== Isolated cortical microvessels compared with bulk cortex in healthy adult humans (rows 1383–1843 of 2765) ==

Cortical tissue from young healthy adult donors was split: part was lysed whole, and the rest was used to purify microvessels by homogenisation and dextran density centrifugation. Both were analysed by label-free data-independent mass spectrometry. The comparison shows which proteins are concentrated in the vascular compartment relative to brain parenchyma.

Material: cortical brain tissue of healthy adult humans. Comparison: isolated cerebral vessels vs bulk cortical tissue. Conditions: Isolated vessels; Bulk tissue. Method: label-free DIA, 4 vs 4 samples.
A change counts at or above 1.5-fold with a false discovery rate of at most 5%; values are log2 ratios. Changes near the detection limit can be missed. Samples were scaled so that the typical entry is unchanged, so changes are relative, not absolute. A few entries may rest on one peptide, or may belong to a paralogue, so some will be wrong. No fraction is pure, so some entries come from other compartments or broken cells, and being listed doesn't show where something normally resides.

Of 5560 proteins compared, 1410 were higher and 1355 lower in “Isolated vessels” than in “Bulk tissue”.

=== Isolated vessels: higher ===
symbol,log2 fold change,consistent replicates
CTDNEP1,+2.2,2/2
SLC12A4,+2.2,4/4
TUB,+2.2,4/4
MFSD8,+2.2,2/2
PIEZO1,+2.2,2/2
DHRS4,+2.2,4/4
NAT10,+2.2,4/4
RBM12B,+2.2,3/3
GAR1,+2.2,3/3
FAM3A,+2.2,2/2
TRRAP,+2.2,3/3
SLC5A3,+2.2,2/2
KIAA2013,+2.2,3/3
ADPGK,+2.2,4/4
RABL3,+2.2,3/3
EMD,+2.2,4/4
TIMP3,+2.2,2/2
TSPAN2,+2.2,2/2
FOLR2,+2.2,3/3
GIT2,+2.1,2/2
PTPN9,+2.1,2/2
AGPAT1,+2.1,4/4
TNPO1,+2.1,4/4
ERMP1,+2.1,4/4
SPCS3,+2.1,4/4
PDLIM2,+2.1,3/3
ZMAT4,+2.1,2/2
ILF2,+2.1,4/4
PRPF3,+2.1,4/4
SSR1,+2.1,4/4
RBMX,+2.1,4/4
PEX11B,+2.1,3/3
ELAVL1,+2.1,4/4
PRKG1,+2.1,3/3
NRP1,+2.1,3/3
NDUFB5,+2.1,4/4
WFS1,+2.1,4/4
UQCRB,+2.1,4/4
NUP54,+2.1,4/4
YIF1B,+2.1,3/3
STX2,+2.1,4/4
TRIM27,+2.1,3/3
PSMD13,+2.1,4/4
INTS1,+2.1,3/3
PHF14,+2.1,2/2
FGB,+2.1,4/4
LPGAT1,+2.1,3/3
FRMD8,+2.1,3/3
PARP2,+2.1,2/2
NIBAN2,+2.1,4/4
CYBC1,+2.1,4/4
GABPA,+2.1,3/3
NOP10,+2.1,2/2
CYB5R3,+2.1,4/4
EPS8,+2.1,4/4
THRAP3,+2.1,4/4
LIG4,+2.1,2/2
H1-10,+2.1,4/4
RINT1,+2.1,2/2
MXRA8,+2.1,3/3
NOMO1,+2.1,4/4
BNIP2,+2.0,3/3
SNAP23,+2.0,4/4
STX6,+2.0,3/3
RBBP5,+2.0,3/3
FARS2,+2.0,2/2
SRSF10,+2.0,4/4
MYL6,+2.0,4/4
TXNDC12,+2.0,4/4
LSS,+2.0,4/4
PQBP1,+2.0,4/4
PRPF31,+2.0,4/4
COG8,+2.0,3/3
MAN1A2,+2.0,4/4
MT-ND4,+2.0,4/4
NELFB,+2.0,3/3
IQGAP1,+2.0,4/4
IFIT3,+2.0,4/4
FIS1,+2.0,4/4
TMUB1,+2.0,4/4
BRIX1,+2.0,2/2
CTSZ,+2.0,4/4
OAS3,+2.0,3/3
LRRTM3,+2.0,3/3
SPNS1,+2.0,2/2
PRAF2,+2.0,4/4
SF3A1,+2.0,4/4
RPS15A,+2.0,4/4
UFSP2,+2.0,4/4
STT3B,+2.0,4/4
SGF29,+2.0,3/3
SRPRA,+2.0,4/4
SBNO1,+2.0,2/2
TARDBP,+2.0,4/4
SLC30A1,+2.0,4/4
SMARCA1,+2.0,2/2
PES1,+2.0,4/4
TBXAS1,+2.0,4/4
INTS13,+2.0,4/4
RANBP2,+2.0,4/4
TOP1,+2.0,4/4
NXF1,+2.0,4/4
UNC45A,+2.0,3/3
THOC3,+2.0,4/4
SIN3A,+2.0,4/4
S100A16,+2.0,4/4
GPAA1,+2.0,4/4
TMEM179B,+2.0,3/3
TMED7,+2.0,4/4
CEPT1,+2.0,4/4
TPR,+2.0,4/4
ABCB6,+2.0,4/4
MRC1,+2.0,2/2
EXOSC10,+2.0,4/4
TUBGCP2,+2.0,3/3
BCLAF1,+2.0,4/4
CENPV,+2.0,4/4
ARVCF,+2.0,2/2
C2CD2,+1.9,3/3
FGG,+1.9,4/4
CD320,+1.9,3/3
CACHD1,+1.9,3/3
ISG15,+1.9,4/4
MED4,+1.9,3/3
FHL3,+1.9,3/3
DPAGT1,+1.9,2/2
TREX1,+1.9,4/4
MT-CYB,+1.9,4/4
NELFA,+1.9,3/3
TUBGCP3,+1.9,2/2
RBMXL1,+1.9,4/4
CHERP,+1.9,4/4
SEC61B,+1.9,4/4
SLC17A5,+1.9,4/4
KHDRBS2,+1.9,4/4
IGF2R,+1.9,4/4
NOMO2,+1.9,4/4
FBXL20,+1.9,4/4
HHATL,+1.9,4/4
NUP62,+1.9,4/4
TFIP11,+1.9,3/3
CD276,+1.9,3/3
ACOX2,+1.9,2/2
CCAR2,+1.9,4/4
HNRNPC,+1.9,4/4
LRP8,+1.9,3/3
GPNMB,+1.9,3/3
DPF2,+1.9,3/3
DHRS7B,+1.9,4/4
RBM14,+1.9,3/3
TMEM68,+1.9,4/4
KPNA6,+1.9,4/4
VKORC1L1,+1.9,4/4
PCYOX1,+1.9,4/4
U2SURP,+1.9,4/4
PSMD6,+1.9,4/4
EIF2S1,+1.9,4/4
MECP2,+1.9,4/4
P4HA1,+1.9,4/4
CKAP4,+1.9,4/4
GIMAP4,+1.9,4/4
HLA-DRA,+1.9,4/4
CERS2,+1.9,4/4
USE1,+1.9,3/3
SGCB,+1.9,3/3
SEH1L,+1.9,4/4
DHCR7,+1.9,4/4
HNRNPUL1,+1.8,4/4
SYMPK,+1.8,4/4
NFIB,+1.8,2/2
NIBAN1,+1.8,4/4
PNN,+1.8,4/4
CLIC1,+1.8,4/4
MPZL1,+1.8,4/4
ERAP1,+1.8,4/4
FLII,+1.8,4/4
ADH1B,+1.8,3/3
RPRD1B,+1.8,2/2
MT-CO1,+1.8,3/3
TSPAN6,+1.8,3/3
PCYT1A,+1.8,4/4
SLC38A3,+1.8,4/4
HSD17B7,+1.8,2/2
SMC3,+1.8,4/4
ALG12,+1.8,2/2
NUP58,+1.8,4/4
ALG9,+1.8,4/4
RAB11B,+1.8,4/4
NKRF,+1.8,3/3
RDH11,+1.8,4/4
LMAN2,+1.8,4/4
RC3H1,+1.8,3/3
DNAJC13,+1.8,2/2
QSOX2,+1.8,3/3
TMEM230,+1.8,4/4
HNRNPA3,+1.8,4/4
TMED1,+1.8,4/4
EHD4,+1.8,4/4
SAP18,+1.8,4/4
PPP4R1,+1.8,3/3
DDX24,+1.8,3/3
SPTLC1,+1.8,4/4
GTF2B,+1.8,4/4
COMTD1,+1.8,3/3
C6orf47,+1.8,3/3
NUDT8,+1.8,3/3
TNXB,+1.8,3/3
ECI1,+1.8,4/4
GPX3,+1.8,2/2
MT-ND5,+1.8,4/4
CHP1,+1.8,4/4
PTGS1,+1.8,4/4
MVP,+1.8,3/3
TXNDC5,+1.8,4/4
TM9SF3,+1.8,4/4
TMEM245,+1.8,4/4
SPTB,+1.8,4/4
SMARCA5,+1.8,4/4
PRPF40A,+1.8,4/4
SNRPGP15/SNRPG,+1.8,3/3
SNRPD2,+1.8,4/4
POR,+1.8,4/4
ACE,+1.8,4/4
DIS3,+1.8,2/2
PDIA4,+1.8,4/4
ERLIN2,+1.8,4/4
ZCCHC8,+1.8,3/3
HP1BP3,+1.8,4/4
RMDN1,+1.8,3/3
ADGRL2,+1.8,3/3

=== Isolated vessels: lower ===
gene,log2 fold change,consistent replicates
OPLAH,-2.1,3/3
LRRC4B,-2.1,3/3
EGLN1,-2.1,3/3
NPTX2,-2.1,2/2
WNK1,-2.1,3/3
COX7A2L,-2.1,4/4
ATP8A1,-2.1,4/4
GFUS,-2.1,3/3
EIF5,-2.1,4/4
SPTBN2,-2.1,3/3
CUL3,-2.1,4/4
STUM,-2.1,4/4
ATP2B1,-2.1,4/4
RTN4,-2.1,4/4
PAK2,-2.1,3/3
AGAP3,-2.1,3/3
IDH3G,-2.1,4/4
SLC39A14,-2.1,2/2
CPNE9,-2.1,3/3
RIMOC1,-2.1,3/3
ZNF428,-2.1,3/3
HSPE1,-2.1,4/4
CCDC6,-2.1,3/3
HBD,-2.1,4/4
EVL,-2.1,3/3
DCLK2,-2.1,3/3
IGLON5,-2.1,3/3
AKAP5,-2.1,2/2
PGM3,-2.1,3/3
PPP2R5C,-2.1,4/4
SEPTIN5,-2.0,4/4
KLC2,-2.0,3/3
PADI2,-2.0,4/4
DNAJC5,-2.0,4/4
GMPS,-2.0,3/3
ATP6V0A1,-2.0,4/4
HSP90AA1,-2.0,4/4
LINGO1,-2.0,3/3
ALDH1A1,-2.0,4/4
TACC1,-2.0,3/3
EPHA4,-2.0,3/3
GNG3,-2.0,4/4
NRXN1,-2.0,4/4
GGA3,-2.0,3/3
MAP2K2,-2.0,3/3
ARFIP2,-2.0,3/3
NUCKS1,-2.0,4/4
HSPBP1,-2.0,3/3
SEPTIN7,-2.0,4/4
TXNRD1,-2.0,3/3
GMPR2,-2.0,4/4
CZIB,-2.0,3/3
SBF1,-2.0,3/3
CPNE5,-2.0,4/4
TXNL1,-2.0,4/4
MTAP,-2.0,3/3
MAPK10,-2.0,3/3
DOCK5,-2.0,2/2
GABBR2,-2.0,3/3
GRIA2,-2.0,4/4
PIP4K2A,-2.0,4/4
CC2D1B,-2.0,3/3
SLC6A7,-2.0,2/2
METAP2,-2.0,3/3
EPB41L3,-2.0,4/4
MAGI1,-2.0,3/3
IGSF21,-2.0,4/4
TRIM9,-2.0,3/3
CARS1,-2.0,3/3
VGF,-2.0,2/2
STXBP5,-2.0,3/3
BACE1,-2.0,2/2
SNX12,-2.0,4/4
TRHDE,-2.0,2/2
CLSTN1,-2.0,4/4
NIF3L1,-2.0,3/3
OLFM1,-2.0,4/4
MYO5A,-2.0,4/4
YARS1,-2.0,4/4
AHCYL1,-2.0,4/4
SMAP1,-2.0,3/3
GATM,-2.0,3/3
PLXNA1,-2.0,4/4
CD82,-2.0,4/4
ME1,-2.0,4/4
LSAMP,-2.0,4/4
NAP1L4,-2.0,4/4
EDF1,-2.0,3/3
ALDH5A1,-2.0,4/4
SYNGR3,-2.0,4/4
ARFGEF3,-2.0,3/3
ATXN2L,-2.0,3/3
PAIP1,-2.0,3/3
WDR1,-2.0,4/4
MARCKSL1,-2.0,4/4
NIT2,-2.0,3/3
NUDCD3,-2.0,3/3
NUTF2,-2.0,3/3
NTRK2,-1.9,4/4
DHRS11,-1.9,3/3
COPS8,-1.9,3/3
ITGB8,-1.9,3/3
GUK1,-1.9,3/3
TOM1,-1.9,3/3
ATP4A,-1.9,2/2
GSK3B,-1.9,3/3
TOLLIP,-1.9,4/4
OSBP2,-1.9,2/2
GGT7,-1.9,4/4
GRIA3,-1.9,3/3
DLG1,-1.9,4/4
GPX4,-1.9,4/4
MYO18A,-1.9,3/3
CAND1,-1.9,4/4
CYRIB,-1.9,3/3
CNTNAP4,-1.9,2/2
PSMB5,-1.9,4/4
PPP6R2,-1.9,3/3
WASL,-1.9,3/3
KXD1,-1.9,2/2
SCN2A,-1.9,3/3
EPN2,-1.9,3/3
CCDC91,-1.9,2/2
CDC42,-1.9,4/4
KLC1,-1.9,4/4
CACNB4,-1.9,3/3
ASAP1,-1.9,3/3
MLC1,-1.9,4/4
GSN,-1.9,4/4
CEP170,-1.9,3/3
TXLNA,-1.9,3/3
KCTD20,-1.9,2/2
LRRC47,-1.9,4/4
ATE1,-1.9,2/2
ABRAXAS2,-1.9,4/4
TPP2,-1.9,3/3
LIPE,-1.9,3/3
HINT3,-1.9,4/4
KGD4,-1.9,3/3
PDE2A,-1.9,4/4
PPP1R21,-1.9,3/3
CYTH2,-1.9,2/2
SELENBP1,-1.9,4/4
SLC15A2,-1.9,3/3
DST,-1.9,4/4
GSTO1,-1.9,4/4
UBTD2,-1.9,2/2
PSD3,-1.9,4/4
CARMIL1,-1.9,3/3
IDH2,-1.9,4/4
ALDH4A1,-1.9,4/4
LASP1,-1.9,4/4
SRGAP3,-1.9,3/3
GLTP,-1.9,3/3
KRAS,-1.9,4/4
TFG,-1.9,4/4
THUMPD1,-1.9,3/3
MDN1,-1.8,2/2
PFKFB2,-1.8,3/3
IGSF1,-1.8,3/3
NRBP2,-1.8,3/3
INPP4A,-1.8,3/3
TRIM38,-1.8,3/3
WARS1,-1.8,4/4
MYG1,-1.8,4/4
DSTN,-1.8,4/4
UBXN1,-1.8,3/3
PEX5L,-1.8,3/3
CALM1/CALM2/CALM3,-1.8,4/4
AP1S1,-1.8,2/2
PC,-1.8,3/3
NSFL1C,-1.8,4/4
LTA4H,-1.8,4/4
UBE2R2,-1.8,3/3
KCTD16,-1.8,3/3
NUDT5,-1.8,4/4
GPR37L1,-1.8,4/4
LRRTM2,-1.8,3/3
PSPH,-1.8,2/2
GNPDA1,-1.8,4/4
DIP2B,-1.8,4/4
NUMBL,-1.8,4/4
PDAP1,-1.8,3/3
TUBB2B,-1.8,4/4
ADGRL1,-1.8,2/2
GAD1,-1.8,2/2
SLC6A11,-1.8,4/4
PPM1H,-1.8,4/4
PACS2,-1.8,3/3
USP47,-1.8,3/3
MINDY1,-1.8,4/4
TAX1BP1,-1.8,2/2
KATNAL1,-1.8,3/3
SYT5,-1.8,3/3
PRXL2B,-1.8,3/3
IDH3A,-1.8,4/4
GART,-1.8,4/4
RBP1,-1.8,4/4
GRB2,-1.8,4/4
TTC1,-1.8,3/3
OSTF1,-1.8,3/3
PTPA,-1.8,3/3
GDAP1L1,-1.8,3/3
RTN4R,-1.8,3/3
GNB1,-1.8,4/4
PFDN2,-1.8,4/4
MAL2,-1.8,4/4
SEPTIN11,-1.8,4/4
NUDC,-1.8,4/4
NAP1L1,-1.8,4/4
OSGEP,-1.8,2/2
CPLX2,-1.8,4/4
PIK3R1,-1.8,3/3
RUNDC3A,-1.8,3/3
THOP1,-1.8,3/3
SEPTIN6,-1.8,4/4
SETD7,-1.8,3/3
MAPK3,-1.8,4/4
MTHFD1,-1.8,4/4
NUBP1,-1.8,3/3
CHN1,-1.8,3/3
RPA2,-1.8,4/4
GGA1,-1.8,2/2
SCRN3,-1.8,3/3
DYNC1I1,-1.7,4/4
MRI1,-1.7,3/3
NISCH,-1.7,3/3
FTO,-1.7,2/2
MOXD1,-1.7,3/3
CEND1,-1.7,4/4
CRIP2,-1.7,4/4